NEFL Neurofilament light polypeptide in Bos taurus

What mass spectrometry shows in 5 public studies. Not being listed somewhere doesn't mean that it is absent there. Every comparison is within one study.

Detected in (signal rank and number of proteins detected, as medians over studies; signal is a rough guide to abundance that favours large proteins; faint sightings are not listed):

* cerebral cortex	no. 23 of 1200 (1 study)
* arcuate nucleus	no. 110 of 4300 (1 study)
* anterior pituitary	no. 1400 of 3800 (1 study)

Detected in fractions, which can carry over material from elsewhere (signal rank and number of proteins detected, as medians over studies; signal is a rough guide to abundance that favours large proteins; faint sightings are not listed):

* rod outer segments, membranes	no. 410 of 2900 (1 study)

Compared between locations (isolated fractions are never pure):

* Bos taurus decellularized extracellular matrix; ovarian cortex vs ovarian medulla: 2.2-fold lower (n=10)